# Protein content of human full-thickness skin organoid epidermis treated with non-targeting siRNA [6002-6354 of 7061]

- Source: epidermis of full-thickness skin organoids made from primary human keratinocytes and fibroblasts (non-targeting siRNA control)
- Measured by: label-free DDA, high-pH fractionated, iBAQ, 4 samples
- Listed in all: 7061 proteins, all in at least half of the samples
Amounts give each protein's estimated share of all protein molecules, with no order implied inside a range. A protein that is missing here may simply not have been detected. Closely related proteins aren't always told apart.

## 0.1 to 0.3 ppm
- AADACL2 – Arylacetamide deacetylase-like 2
- ABHD13 – Protein ABHD13
- ABLIM2 – Actin-binding LIM protein 2
- ACSS1 – Acetyl-coenzyme A synthetase 2-like, mitochondrial
- ACTG2/ACTA2 – Actin, gamma-enteric smooth muscle
- ACTMAP – Actin maturation protease
- ACTR8 – Actin-related protein 8
- ADAMTSL4 – ADAMTS-like protein 4
- ADCK1 – AarF domain-containing protein kinase 1
- ADGRE2 – Adhesion G protein-coupled receptor E2
- ADGRG6 – Adhesion G-protein coupled receptor G6
- AFAP1 – Actin filament-associated protein 1
- AGPAT1 – 1-acyl-sn-glycerol-3-phosphate acyltransferase alpha
- ALKBH7 – Alpha-ketoglutarate-dependent dioxygenase alkB homolog 7, mitochondrial
- AMBRA1 – Activating molecule in BECN1-regulated autophagy protein 1
- AMOTL1 – Angiomotin-like protein 1
- ANKRD52 – Serine/threonine-protein phosphatase 6 regulatory ankyrin repeat subunit C
- APOD – Apolipoprotein D
- ARHGAP29 – Rho GTPase-activating protein 29
- ARHGEF10 – Rho guanine nucleotide exchange factor 10
- ARL10 – ADP-ribosylation factor-like protein 10
- ATF6B – Cyclic AMP-dependent transcription factor ATF-6 beta
- ATF7 – Cyclic AMP-dependent transcription factor ATF-7
- ATF7IP – Activating transcription factor 7-interacting protein 1
- ATG2A – Autophagy-related protein 2 homolog A
- ATG2B – Autophagy-related protein 2 homolog B
- ATP13A3 – Polyamine-transporting ATPase 13A3
- ATRX – Transcriptional regulator ATRX
- B4GALT3 – Beta-1,4-galactosyltransferase 3
- BHLHE40 – Class E basic helix-loop-helix protein 40
- BPTF – Nucleosome-remodeling factor subunit BPTF
- BRWD1 – Bromodomain and WD repeat-containing protein 1
- C1orf122 – Uncharacterized protein C1orf122
- C2CD4C – C2 calcium-dependent domain-containing protein 4C
- C4orf33 – UPF0462 protein C4orf33
- CAAP1 – Caspase activity and apoptosis inhibitor 1
- CALHM5 – Calcium homeostasis modulator protein 5
- CAP2 – Adenylyl cyclase-associated protein 2
- CARD14 – Caspase recruitment domain-containing protein 14
- CASP2 – Caspase-2
- CBLL1 – E3 ubiquitin-protein ligase Hakai
- CCN2 – CCN family member 2
- CD46 – Membrane cofactor protein
- CDAN1 – Codanin-1
- CDK5RAP2 – CDK5 regulatory subunit-associated protein 2
- CEP44 – Centrosomal protein of 44 kDa
- CEP76 – Centrosomal protein of 76 kDa
- CERS6 – Ceramide synthase 6
- CFH – Complement factor H
- CHMP7 – Charged multivesicular body protein 7
- CINP – Cyclin-dependent kinase 2-interacting protein
- CLIP2 – CAP-Gly domain-containing linker protein 2
- CLK2 – Dual specificity protein kinase CLK2
- CLN8 – Protein CLN8
- CNOT4 – CCR4-NOT transcription complex subunit 4
- COL4A1 – Collagen alpha-1(IV) chain
- COL7A1 – Collagen alpha-1(VII) chain
- COQ8A – Atypical kinase COQ8A, mitochondrial
- COX18 – Cytochrome c oxidase assembly protein COX18, mitochondrial
- CTSS – Cathepsin S
- CTU2 – Cytoplasmic tRNA 2-thiolation protein 2
- CUTC – Copper homeostasis protein cutC homolog
- CWC25 – Pre-mRNA-splicing factor CWC25 homolog
- CYP27C1 – Cytochrome P450 27C1
- CYP4F12 – Cytochrome P450 4F12
- DCT – L-dopachrome tautomerase
- DDX10 – Probable ATP-dependent RNA helicase DDX10
- DDX49 – Probable ATP-dependent RNA helicase DDX49
- DENND1B – DENN domain-containing protein 1B
- DENND2C – DENN domain-containing protein 2C
- DHDDS – Dehydrodolichyl diphosphate synthase complex subunit DHDDS
- DLG2 – Disks large homolog 2
- DNAJC16 – DnaJ homolog subfamily C member 16
- DNMT1 – DNA (cytosine-5)-methyltransferase 1
- DPP8 – Dipeptidyl peptidase 8
- DYM – Dymeclin
- ECHDC3 – Enoyl-CoA hydratase domain-containing protein 3, mitochondrial
- EED – Polycomb protein EED
- EFS – Embryonal Fyn-associated substrate
- EHMT1 – Histone-lysine N-methyltransferase EHMT1
- EIF4ENIF1 – Eukaryotic translation initiation factor 4E transporter
- ELF1 – ETS-related transcription factor Elf-1
- ELMO2 – Engulfment and cell motility protein 2
- EMILIN1 – EMILIN-1
- ENGASE – Cytosolic endo-beta-N-acetylglucosaminidase
- EP300 – Histone acetyltransferase p300
- EPCAM – Epithelial cell adhesion molecule
- EPG5 – Ectopic P granules protein 5 homolog
- ERAL1 – GTPase Era, mitochondrial
- ERC2 – ERC protein 2
- ERCC1 – DNA excision repair protein ERCC-1
- ESRRA – Steroid hormone receptor ERR1
- ESS2 – Splicing factor ESS-2 homolog
- ESYT3 – Extended synaptotagmin-3
- EXOC6 – Exocyst complex component 6
- EXPH5 – Exophilin-5
- EXTL3 – Exostosin-like 3
- FAAH2 – Fatty-acid amide hydrolase 2
- FAM118B – Protein FAM118B
- FAM185A – Protein FAM185A
- FAM53B – Protein FAM53B
- FAP – Prolyl endopeptidase FAP
- FAS – Tumor necrosis factor receptor superfamily member 6
- FASTKD1 – FAST kinase domain-containing protein 1, mitochondrial
- FBLN2 – Fibulin-2
- FBN1 – Fibrillin-1
- FBXO28 – F-box only protein 28
- FBXO44 – F-box only protein 44
- FBXO9 – F-box only protein 9
- FBXW2 – F-box/WD repeat-containing protein 2
- FER – Tyrosine-protein kinase Fer
- FKBP10 – Peptidyl-prolyl cis-trans isomerase FKBP10
- FNBP4 – Formin-binding protein 4
- FOXK2 – Forkhead box protein K2
- FOXO1 – Forkhead box protein O1
- FOXO3 – Forkhead box protein O3
- FRA10AC1 – Protein FRA10AC1
- FUCA2 – Plasma alpha-L-fucosidase
- GALNT5 – Polypeptide N-acetylgalactosaminyltransferase 5
- GAS2L1 – GAS2-like protein 1
- GAS6 – Growth arrest-specific protein 6
- GBP4 – Guanylate-binding protein 4
- GEMIN4 – Gem-associated protein 4
- GIGYF1 – GRB10-interacting GYF protein 1
- GLCE – D-glucuronyl C5-epimerase
- GPC6 – Glypican-6
- GPR137B – Integral membrane protein GPR137B
- GRTP1 – Growth hormone-regulated TBC protein 1
- GSTT2B/GSTT2 – Glutathione S-transferase theta-2B
- GTF2H2C/GTF2H2 – General transcription factor IIH subunit 2-like protein
- GTPBP3 – 5-taurinomethyluridine-[tRNA] synthase subunit GTPB3, mitochondrial
- HAUS1 – HAUS augmin-like complex subunit 1
- HDAC3 – Histone deacetylase 3
- HELZ – Probable helicase with zinc finger domain
- HERC1 – Probable E3 ubiquitin-protein ligase HERC1
- HIRA – Protein HIRA
- HLA-F – HLA class I histocompatibility antigen, alpha chain F
- HSF1 – Heat shock factor protein 1
- HSPA1L – Heat shock 70 kDa protein 1-like
- ICAM1 – Intercellular adhesion molecule 1
- IFT20 – Intraflagellar transport protein 20 homolog
- IFT74 – Intraflagellar transport protein 74 homolog
- IKBKE – Inhibitor of nuclear factor kappa-B kinase subunit epsilon
- ING1 – Inhibitor of growth protein 1
- INO80E – INO80 complex subunit E
- INPP5A – Inositol polyphosphate-5-phosphatase A
- INPPL1 – Phosphatidylinositol 3,4,5-trisphosphate 5-phosphatase 2
- INTS15 – Integrator complex subunit 15
- INTS2 – Integrator complex subunit 2
- INTS4 – Integrator complex subunit 4
- IQSEC1 – IQ motif and SEC7 domain-containing protein 1
- JOSD2 – Josephin-2
- KATNBL1 – KATNB1-like protein 1
- KCTD18 – BTB/POZ domain-containing protein KCTD18
- KLF5 – Krueppel-like factor 5
- KLHDC2 – Kelch domain-containing protein 2
- KLHL21 – Kelch-like protein 21
- KLHL24 – Kelch-like protein 24
- KLHL25 – Kelch-like protein 25
- KLHL36 – Kelch-like protein 36
- KLHL9/KLHL13 – Kelch-like protein 9
- KPTN – KICSTOR complex protein kaptin
- LACC1 – Purine nucleoside phosphorylase LACC1
- LIMD1 – LIM domain-containing protein 1
- LMBRD2 – G-protein coupled receptor-associated protein LMBRD2
- LPIN1 – Phosphatidate phosphatase LPIN1
- LRP11 – Low-density lipoprotein receptor-related protein 11
- LRRC14 – Leucine-rich repeat-containing protein 14
- LTV1 – Protein LTV1 homolog
- MAGEE2 – Melanoma-associated antigen E2
- MAGI1 – Membrane-associated guanylate kinase, WW and PDZ domain-containing protein 1
- MAP3K11 – Mitogen-activated protein kinase kinase kinase 11
- MAP4K3 – Mitogen-activated protein kinase kinase kinase kinase 3
- MAPK11 – Mitogen-activated protein kinase 11
- MBNL3 – Muscleblind-like protein 3
- MCM3AP – Germinal-center associated nuclear protein
- MDN1 – Midasin
- MED12 – Mediator of RNA polymerase II transcription subunit 12
- MED25 – Mediator of RNA polymerase II transcription subunit 25
- MED27 – Mediator of RNA polymerase II transcription subunit 27
- MED31 – Mediator of RNA polymerase II transcription subunit 31
- MEPCE – 7SK snRNA methylphosphate capping enzyme
- MET – Hepatocyte growth factor receptor
- METTL21A – Protein N-lysine methyltransferase METTL21A
- MIB1 – E3 ubiquitin-protein ligase MIB1
- MICAL2 – [F-actin]-monooxygenase MICAL2
- MIER1 – Mesoderm induction early response protein 1
- MISP – Mitotic interactor and substrate of PLK1
- MITD1 – MIT domain-containing protein 1
- MLH1 – DNA mismatch repair protein Mlh1
- MNAT1 – CDK-activating kinase assembly factor MAT1
- MOB3A – MOB kinase activator 3A
- MRPS18C – Small ribosomal subunit protein bS18m
- MTCL2 – Microtubule cross-linking factor 2
- MTERF4 – Transcription termination factor 4, mitochondrial
- MYORG – Myogenesis-regulating glycosidase
- NADK – NAD kinase
- NCAPH – Condensin complex subunit 2
- NCOR2 – Nuclear receptor corepressor 2
- NEK1 – Serine/threonine-protein kinase Nek1
- NEMP1 – Nuclear envelope integral membrane protein 1
- NEPRO – Nucleolus and neural progenitor protein
- NF1 – Neurofibromin
- NFIB – Nuclear factor 1 B-type
- NFRKB – Nuclear factor related to kappa-B-binding protein
- NID1 – Nidogen-1
- NOM1 – Nucleolar MIF4G domain-containing protein 1
- NR2F6 – Nuclear receptor subfamily 2 group F member 6
- NSMCE2 – E3 SUMO-protein ligase NSE2
- NUMBL – Numb-like protein
- OLFM2 – Noelin-2
- ORC2 – Origin recognition complex subunit 2
- OXLD1 – Oxidoreductase-like domain-containing protein 1
- PACS2 – Phosphofurin acidic cluster sorting protein 2
- PAM – Peptidyl-glycine alpha-amidating monooxygenase
- PAN2 – PAN2-PAN3 deadenylation complex catalytic subunit PAN2
- PDXP – Chronophin
- PEX7 – Peroxisomal targeting signal 2 receptor
- PFKFB3 – 6-phosphofructo-2-kinase/fructose-2,6-bisphosphatase 3
- PHKA2 – Phosphorylase b kinase regulatory subunit alpha, liver isoform
- PHRF1 – PHD and RING finger domain-containing protein 1
- PHYHIP – Phytanoyl-CoA hydroxylase-interacting protein
- PIKFYVE – 1-phosphatidylinositol 3-phosphate 5-kinase
- PITPNC1 – Cytoplasmic phosphatidylinositol transfer protein 1
- PITX1/PITX2/PITX3 – Pituitary homeobox 1
- PLTP – Phospholipid transfer protein
- PM20D2 – Xaa-Arg dipeptidase
- POLR1A – DNA-directed RNA polymerase I subunit RPA1
- POLR1B – DNA-directed RNA polymerase I subunit RPA2
- POLR1E – DNA-directed RNA polymerase I subunit RPA49
- POMK – Protein O-mannose kinase
- PPP1R13B – Apoptosis-stimulating of p53 protein 1
- PPP3CB – Serine/threonine-protein phosphatase 2B catalytic subunit beta isoform
- PRADC1 – Protease-associated domain-containing protein 1
- PRELP – Prolargin
- PRMT6 – Protein arginine N-methyltransferase 6
- PRMT7 – Protein arginine N-methyltransferase 7
- PRPF18 – Pre-mRNA-splicing factor 18
- PSD4 – PH and SEC7 domain-containing protein 4
- PTCD1 – Pentatricopeptide repeat-containing protein 1, mitochondrial
- PXDC1 – PX domain-containing protein 1
- PXK – PX domain-containing protein kinase-like protein
- QPRT – Nicotinate-nucleotide pyrophosphorylase [carboxylating]
- RAB32 – Ras-related protein Rab-32
- RAI1 – Retinoic acid-induced protein 1
- RAP2A – Ras-related protein Rap-2a
- RASSF7 – Ras association domain-containing protein 7
- RBBP6 – E3 ubiquitin-protein ligase RBBP6
- RC3H1 – Roquin-1
- RCN3 – Reticulocalbin-3
- REXO4 – RNA exonuclease 4
- RFX1 – MHC class II regulatory factor RFX1
- RGPD3 – RanBP2-like and GRIP domain-containing protein 3
- RHBDD1 – Rhomboid-related protein 4
- RIN2 – Ras and Rab interactor 2
- RIPK4 – Receptor-interacting serine/threonine-protein kinase 4
- RNASEH1 – Ribonuclease H1
- ROBO1 – Roundabout homolog 1
- RRN3 – RNA polymerase I-specific transcription initiation factor RRN3
- RSF1 – Remodeling and spacing factor 1
- RSRC2 – Arginine/serine-rich coiled-coil protein 2
- SCNN1A – Epithelial sodium channel subunit alpha
- SELENOS – Selenoprotein S
- SFXN2 – Sideroflexin-2
- SGPP1 – Sphingosine-1-phosphate phosphatase 1
- SGSM3 – Small G protein signaling modulator 3
- SH2B1 – SH2B adapter protein 1
- SH3BP4 – SH3 domain-binding protein 4
- SH3PXD2A – SH3 and PX domain-containing protein 2A
- SIK3 – Serine/threonine-protein kinase SIK3
- SIPA1L3 – Signal-induced proliferation-associated 1-like protein 3
- SIRT6 – NAD-dependent protein deacylase sirtuin-6
- SLC12A8 – Solute carrier family 12 member 8
- SLC22A23 – Solute carrier family 22 member 23
- SLC25A23 – Mitochondrial adenyl nucleotide antiporter SLC25A23
- SLC25A44 – Solute carrier family 25 member 44
- SLC28A3 – Solute carrier family 28 member 3
- SLC30A5 – Proton-coupled zinc antiporter SLC30A5
- Slc35b1 – Solute carrier family 35 member B1
- SLC39A10 – Zinc transporter ZIP10
- SLC6A11 – Sodium- and chloride-dependent GABA transporter 3
- SLU7 – Pre-mRNA-splicing factor SLU7
- SMAD3 – Mothers against decapentaplegic homolog 3
- SMARCD1 – SWI/SNF-related matrix-associated actin-dependent regulator of chromatin subfamily D member 1
- SMC4 – Structural maintenance of chromosomes protein 4
- SMG6 – Telomerase-binding protein EST1A
- SNX13 – Sorting nexin-13
- SNX14 – Sorting nexin-14
- SOX7 – Transcription factor SOX-7
- SP1 – Transcription factor Sp1
- SPHK2 – Sphingosine kinase 2
- SPPL2B – Signal peptide peptidase-like 2B
- SRBD1 – S1 RNA-binding domain-containing protein 1
- ST3GAL4 – CMP-N-acetylneuraminate-beta-galactosamide-alpha-2,3-sialyltransferase 4
- ST6GALNAC2 – Alpha-N-acetylgalactosaminide alpha-2,6-sialyltransferase 2
- ST7 – Suppressor of tumorigenicity 7 protein
- STAG1 – Cohesin subunit SA-1
- STARD4 – StAR-related lipid transfer protein 4
- STBD1 – Starch-binding domain-containing protein 1
- SUGP2 – SURP and G-patch domain-containing protein 2
- SULT1E1 – Sulfotransferase 1E1
- SYF2 – Pre-mRNA-splicing factor SYF2
- SYNPO – Synaptopodin
- SYTL2 – Synaptotagmin-like protein 2
- TAF6 – Transcription initiation factor TFIID subunit 6
- TANGO6 – Transport and Golgi organization protein 6 homolog
- TARBP1 – tRNA (guanosine(18)-2'-O)-methyltransferase TARBP1
- TARS3 – Threonine--tRNA ligase 2, cytoplasmic
- TBC1D22B – TBC1 domain family member 22B
- TBC1D8B – TBC1 domain family member 8B
- TBPL2 – TATA box-binding protein-like 2
- TC2N – Tandem C2 domains nuclear protein
- TECPR2 – Tectonin beta-propeller repeat-containing protein 2
- TENT2 – Poly(A) RNA polymerase GLD2
- TENT4B – Terminal nucleotidyltransferase 4B
- TJAP1 – Tight junction-associated protein 1
- TK1 – Thymidine kinase, cytosolic
- TLK2 – Serine/threonine-protein kinase tousled-like 2
- TMEM131 – Transmembrane protein 131
- TMEM132A – Transmembrane protein 132A
- TMEM245 – Transmembrane protein 245
- TMEM30B – Cell cycle control protein 50B
- TMPRSS11A – Transmembrane protease serine 11A
- TNK1 – Non-receptor tyrosine-protein kinase TNK1
- TRIM13 – E3 ubiquitin-protein ligase TRIM13
- TRIM3 – Tripartite motif-containing protein 3
- TRRAP – Transformation/transcription domain-associated protein
- TSEN54 – tRNA-splicing endonuclease subunit Sen54
- TSPYL1 – Testis-specific Y-encoded-like protein 1
- TYK2 – Non-receptor tyrosine-protein kinase TYK2
- TYW1 – S-adenosyl-L-methionine-dependent tRNA 4-demethylwyosine synthase TYW1
- UBE2J1 – Ubiquitin-conjugating enzyme E2 J1
- ULK1 – Serine/threonine-protein kinase ULK1
- UNC13B – Protein unc-13 homolog B
- UPF3A – Regulator of nonsense transcripts 3A
- USP38 – Ubiquitin carboxyl-terminal hydrolase 38
- USP54 – Ubiquitin carboxyl-terminal hydrolase 54
- VAV2 – Guanine nucleotide exchange factor VAV2
- VDR – Vitamin D3 receptor
- VILL – Villin-like protein
- VLDLR – Very low-density lipoprotein receptor
- WASF1 – Actin-binding protein WASF1
- WASHC2C – WASH complex subunit 2C
- WRAP53 – Telomerase Cajal body protein 1
- XPO4 – Exportin-4
- XPO6 – Exportin-6
- XYLT2 – Xylosyltransferase 2
- ZDHHC6 – Palmitoyltransferase ZDHHC6
- ZMYM2 – Zinc finger MYM-type protein 2
- ZNF143 – Zinc finger protein 143
- ZNF148 – Zinc finger protein 148
- ZNF512B – Zinc finger protein 512B
- ZNF687 – Zinc finger protein 687